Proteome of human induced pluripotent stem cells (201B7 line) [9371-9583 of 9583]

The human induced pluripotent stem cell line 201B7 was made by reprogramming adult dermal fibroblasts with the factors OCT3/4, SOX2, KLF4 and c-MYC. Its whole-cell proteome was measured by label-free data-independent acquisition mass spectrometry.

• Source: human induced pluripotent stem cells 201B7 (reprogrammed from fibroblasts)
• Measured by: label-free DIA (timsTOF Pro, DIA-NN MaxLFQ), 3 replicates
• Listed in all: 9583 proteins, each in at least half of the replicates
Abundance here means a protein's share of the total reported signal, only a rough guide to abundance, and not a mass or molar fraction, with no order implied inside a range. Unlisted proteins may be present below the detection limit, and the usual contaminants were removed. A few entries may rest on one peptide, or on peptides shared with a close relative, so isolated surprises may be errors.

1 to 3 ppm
• ABCC10
• ACTRT1
• ADAMTS16
• ADGRE5
• ADRA2B
• AGGF1
• AKIP1
• AMER1
• AMOT
• ANKRA2
• ASTN2
• ATOH8
• B3GNT9
• BBS12
• BCL11A
• BCL7A
• BEND4
• BFAR
• BST1
• BTBD1
• C20orf96
• CACNB3
• CAPN10
• CASTOR1
• CCDC73
• CCPG1
• CDON
• CDYL2
• CEP112
• CFAP97D2
• CGRRF1
• CREB3L2
• CRTC3
• CRYGD
• CXCL5
• CYB5D2
• CYP27C1
• DLGAP1
• DNAJB9
• DNAJC18
• DNAJC28
• DPP10
• DRC3
• DTX3L
• DUSP13B
• DUSP14
• EMILIN3
• ENTR1
• ERVH48-1
• ETFRF1
• FAM110B
• FAM53B
• FBXW5
• FCGRT
• FEM1C
• FOXB1
• FOXP1
• FRMD6
• FURIN
• FUT9
• FYN
• GLIPR1L2
• GPR101
• GPX3
• HERC3
• HINFP
• HPSE
• IFNW1
• IGFBP6
• IPMK
• JRK
• JRKL
• KCNC4
• KCNMB4
• KLHL24
• LIFR
• LRP5
• LRRTM4
• LY75
• MAFG
• MAN2A2
• METRN
• MFSD14B
• MID2
• MLLT3
• MLXIPL
• MMP12
• MSRA
• MSTN
• MT1E
• MYO7A
• MYO9A
• NFYA
• NRG3
• NRK
• PAPLN
• PCDHGA8
• PEMT
• PIGA
• PIK3R1
• PKD1L2
• PLAGL2
• PLEKHG5
• PLK4
• PPP1R15B
• PPP1R1A
• PRELID3B
• PSTK
• PTP4A3
• PTPN4
• RAB3IL1
• RBMXL2
• RHOBTB1
• RNF148
• RNF150
• RUSC1
• SCARF1
• SCG5
• SEMA4A
• SEMA7A
• SEMG1
• SFMBT2
• SIPA1L2
• SLC25A37
• SLC25A39
• SLC35A1
• SLC35B3
• SLC39A3
• SLC39A8
• SLC45A4
• SLC66A1
• SLC6A15
• SMAGP
• SMIM1
• SNTG1
• SP9
• SPDEF
• SPIRE1
• SSX2IP
• ST3GAL4
• ST6GAL2
• STRA6
• STXBP5L
• SUGCT
• TAF11
• TAF13
• TBC1D2
• TERT
• TM2D2
• TMBIM1
• TMC4
• TMEM179B
• TMEM184B
• TMEM222
• TMEM268
• TMEM53
• TMTC4
• TNFRSF10A
• TNFRSF10C
• TNFRSF10D
• TNFSF11
• TPCN2
• TRAF3IP2
• TRMT2B
• TSPAN31
• TTLL3
• TTLL5
• TTYH2
• UQCC6
• USP12
• UTF1
• VIPR1
• VWC2L
• WDR26
• XKR5
• ZKSCAN3
• ZNF2
• ZNF200
• ZNF239
• ZNF319
• ZNF32
• ZNF426
• ZNF490
• ZNF529
• ZNF570
• ZNF652
• ZNF682
• ZNF710

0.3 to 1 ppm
• AADAT
• C9orf85
• CHRDL2
• DENND2A
• DNAJC22
• GLI1
• HIPK1
• INAVA
• LMF1
• LRP11
• MT1G
• MT2A
• NFASC
• ODC1
• RDH5
• RHOU
• SIGLEC10
• SLC38A4
• SLC4A8
• TMEM181
• ZNF10
• ZNF274
• ZNF34
• ZNF557

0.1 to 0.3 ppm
• RNF19A